== Ethanolamine kinase 1 (Etnk1), Mus musculus ==

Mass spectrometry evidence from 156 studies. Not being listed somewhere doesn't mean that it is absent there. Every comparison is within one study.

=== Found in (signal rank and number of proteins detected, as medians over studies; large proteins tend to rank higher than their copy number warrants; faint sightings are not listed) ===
- primary neurons	#1600 of 9200 (1 study)
- activated B cells	#2500 of 7800 (2 studies, 2200 to 2800)
- retina	#2400 of 6500 (2 studies, 1100 to 3600)
- γδT17 cells	#2400 of 6100 (1 study)
- mini-oocytes	#2500 of 6000 (1 study)
- activated CD4+ T cells	#2200 of 4600 (2 studies, 1900 to 2500)
- dorsal root ganglion	#3100 of 8800 (2 studies, 3000 to 3300)
- cortex	#2700 of 6700 (1 study)
- midbrain	#2400 of 5100 (1 study)
- naive CD8+ T cells	#2400 of 4300 (1 study)
- lung adenocarcinoma cells	#2700 of 5500 (1 study)
- embryonic stem cells	#3000 of 6000 (12 studies, middle half 2800 to 3500)
- CD8+ T cells	#3200 of 6800 (8 studies, middle half 2900 to 3400)
- B16-F10 cells	#3500 of 7400 (1 study)
- hypothalamus	#3500 of 7100 (2 studies, 3400 to 3600)
- spleen B cells	#3200 of 5900 (2 studies, 3100 to 3300)
- CGR8 cells	#3300 of 6000 (1 study)
- Hepa 1-6 cells	#3700 of 7800 (1 study)
- cytotoxic T cells	#3400 of 6600 (5 studies, 2800 to 4100)
- microglia	#3700 of 7400 (3 studies, 3100 to 4100)
- B cells	#3500 of 6800 (2 studies, 3500 to 3600)
- natural killer cells	#3000 of 4600 (1 study)
- thalamus	#4100 of 8800 (1 study)
- B16 cells	#3400 of 5600 (1 study)
- MH22a cells	#3600 of 6300 (1 study)
- testis	#4200 of 8400 (3 studies, 3400 to 5000)
- hematopoietic progenitor cells	#3700 of 6600 (1 study)
- spinal cord stem cell cultures	#4000 of 7700 (1 study)
- CD4+ T cells	#3900 of 7100 (4 studies, 3000 to 4300)
- striatum	#3800 of 6700 (4 studies, 2900 to 4200)
- hippocampus	#4000 of 7500 (4 studies, 2800 to 5000)
- neuroblastoma tumor	#4200 of 8200 (2 studies, 4100 to 4200)
- round spermatids	#3700 of 6100 (2 studies, 3400 to 3900)
- thymus	#4200 of 7900 (2 studies, 3700 to 4600)
- cortical neurons	#4100 of 7700 (2 studies, 4000 to 4300)
- kidney	#3800 of 6600 (6 studies, 3500 to 5300)
- kidney tubules	#3800 of 6600 (1 study)
- muscle stem cells	#3900 of 6900 (1 study)
- cerebellum	#4000 of 6900 (3 studies, 3900 to 4200)
- liver	#4100 of 7200 (17 studies, middle half 3200 to 4600)
- nucleus accumbens	#3500 of 5400 (1 study)
- spinal cord macrophages	#4400 of 8400 (1 study)
- Ba/F3 cells	#3700 of 5700 (1 study)
- gastruloids	#3700 of 5500 (1 study)
- brain	#4100 of 6700 (12 studies, middle half 3700 to 4300)
- pancreatic islets	#4600 of 8500 (2 studies, 4300 to 5000)
- T cells	#4200 of 6800 (2 studies, 4100 to 4300)
- cerebral cortex	#4300 of 7100 (4 studies, 3100 to 4500)
- pancreas	#4400 of 7400 (2 studies, 4100 to 4800)
- NIH-3T3 cells	#4400 of 6800 (2 studies, 4300 to 4500)
- blood progenitor cells	#4800 of 8300 (1 study)
- ML-1 cells	#4500 of 7000 (1 study)
- cultured microglia	#4500 of 7000 (1 study)
- lymph node T cells	#4600 of 7000 (1 study)
- hippocampal neurons	#4900 of 8000 (1 study)
- pluripotent stem cells	#4600 of 7000 (1 study)
- ovary	#4900 of 7900 (1 study)
- kidney glomerulus	#5200 of 8800 (1 study)
- embryonic fibroblasts	#5100 of 8200 (5 studies, 3800 to 6200)
- colon	#5500 of 9400 (2 studies, 4900 to 6000)
- spermatocytes	#4800 of 7000 (1 study)
- brown adipose tissue	#5200 of 7900 (1 study)
- embryo head	#5000 of 7400 (1 study)
- pancreatic cancer cells	#4900 of 7100 (1 study)
- IMG microglial cells	#5200 of 7700 (2 studies, 4800 to 5600)
- spleen	#5500 of 8600 (3 studies, 5400 to 5900)
- forebrain	#5300 of 7600 (1 study)
- visceral adipose tissue	#6100 of 8700 (1 study)
- subcutaneous adipose tissue	#6100 of 8700 (1 study)
- glomeruli	#6500 of 9700 (1 study)

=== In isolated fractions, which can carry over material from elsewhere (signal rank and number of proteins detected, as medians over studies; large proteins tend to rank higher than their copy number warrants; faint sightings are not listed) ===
- cerebral cortex, cytosol	#1800 of 8200 (1 study)
- hippocampus, cytosol	#2000 of 7800 (1 study)
- bone marrow, cytoplasm	#2400 of 8000 (1 study)

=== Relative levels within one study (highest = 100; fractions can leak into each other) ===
- dorsal root ganglion 100, dorsal spinal cord 44

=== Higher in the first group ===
- LPS + IL-4 stimulation vs naive [primary B cells from mouse lymph nodes, activated in culture]: 4.9× (n=3)
- activated vs naive [primary B cells from mouse lymph nodes]: 1.8× (n=3)
- LPS and IL-4 (24 h) vs naive [CD19+ B cells sorted from lymph nodes of adult C57BL/6 mice]: 2.6× (n=3)
- anti-IgM + anti-CD40 (40 h) vs naive [B cells purified from lymph nodes of adult C57BL/6 mice]: 1.7× (n=3)
- L-carnitine vs none, both under mTOR inhibitor for 2 days [single pre-implantation mouse embryos]: 2.5× (n=5)
- CD3/CD28 stimulation for 48 h vs not stimulated, Foxk1 knockout [CD8+ T cells from wild-type mice]: 2.7× (n=4)
- 24 h of epiblast-like cell induction vs untreated [mouse embryonic stem cells (E14TG2a) differentiated towards epiblast-like cells]: 1.5× (n=4)
- 48 h vs 0 h [mouse embryonic stem cell-derived gastruloids]: 1.7× (n=3)
- 72 h vs 0 h [mouse embryonic stem cell-derived gastruloids]: 1.7× (n=3)
- 96 h vs 0 h [mouse embryonic stem cell-derived gastruloids]: 1.7× (n=3)
- 120 h vs 0 h [mouse embryonic stem cell-derived gastruloids]: 1.7× (n=3)
- LPS (6 h) vs untreated [immortalized mouse macrophages (wild type)]: 4.6× (n=3)
- LPS (6 h) vs untreated, in MARCKS knockout cells [immortalized mouse macrophages with CRISPR MARCKS knockout]: 6.7× (n=3)
- LPS (24 h) vs untreated, in MARCKS knockout cells [immortalized mouse macrophages with CRISPR MARCKS knockout]: 4.5× (n=3)
- Neisseria OMVs (50 µg/mL, 24 h) vs PBS [mouse macrophages in culture]: 4.4× (n=3)
- CpG vs mock [MutuDC dendritic cell line from mouse]: 2.4× (n=3)
- Mettl9 knockout vs wild type [neural stem cells differentiated in culture from mouse E14 embryonic stem cells]: quantified only in Mettl9 KO (n=3)
- LPS vs untreated, in ROSA control knockout cells [RAW264.7-Dox-Cas9 mouse macrophage cells with Cas9 induced by doxycycline]: 1.9× (n=3)
- 4 weeks vs 1 week of age [spleen of C57BL/6J mice]: 1.5× (n=10)

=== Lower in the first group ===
- Eif4a1 knockout vs wild type [splenic B cells from Cd23-cre mice activated for 24 h on CD40L-expressing feeder cells with IL-4]: 1.7× (n=3)
- MYCi361 vs untreated, both activated [primary B cells from mouse lymph nodes]: 1.9× (n=3)
- mTOR inhibitor (5 days) vs normal E4.5 [single pre-implantation mouse embryos]: quantified only in E4.5 normal (n=4)
- LPS plus dexamethasone vs LPS alone (24 h) [bone marrow-derived macrophages differentiated in vitro with M-CSF from C57BL/6J mice]: 1.7× (n=4)
- cycloheximide vs none, during 4.5 h anti-CD3 restimulation, wild type [in vitro activated cytotoxic T lymphocytes from mouse, maintained in IL-2]: 2.1× (n=4)
- cycloheximide vs none, during 4.5 h anti-CD3 restimulation, Usp30 knockout [in vitro activated cytotoxic T lymphocytes from mouse, maintained in IL-2]: 1.8× (n=4)
- 200 nM halofuginone (5 h) vs untreated, in eIF2α A/A cells [mouse embryonic fibroblasts with non-phosphorylatable eIF2α (S51A, A/A)]: 1.4× (n=2)
- 72 h of epiblast-like cell induction vs untreated [mouse embryonic stem cells (E14TG2a) differentiated towards epiblast-like cells]: 1.9× (n=4)
- serum/LIF steady state vs 2iL ground state [mouse E14Tg2a embryonic stem cells]: 2.1× (n=3)
- 2i + LIF medium vs serum + LIF medium [46C mouse embryonic stem cells]: 1.7× (n=2)
- sepsis-associated acute kidney injury vs sepsis without kidney injury, both 24 h after LPS [kidney of adult male C57BL/6 mice]: 1.9× (n=6)
- IMT vs vehicle, both on a high-fat diet [liver tissue of adult male C57BL/6N mice on a high-fat diet]: 1.6× (n=3)

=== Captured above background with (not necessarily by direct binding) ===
- PSD95 intrabody-TurboID vs control TurboID, AppNL-G-F mice, 6 months [biotinylated proteins captured from hippocampal CA1 pyramidal neurons of mice]: quantified only in APP 6m PSD95 (n=4)

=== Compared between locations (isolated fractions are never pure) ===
- dorsal spinal cord vs dorsal root ganglia [Mus musculus]: 2.3× lower (n=6)

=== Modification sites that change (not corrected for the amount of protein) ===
- S11 phosphorylation (Q9D4V0): etoposide (0.5 µM, 4 h) vs untreated [mouse embryonic stem cells grown in SILAC medium]: 1.7× lower (n=2)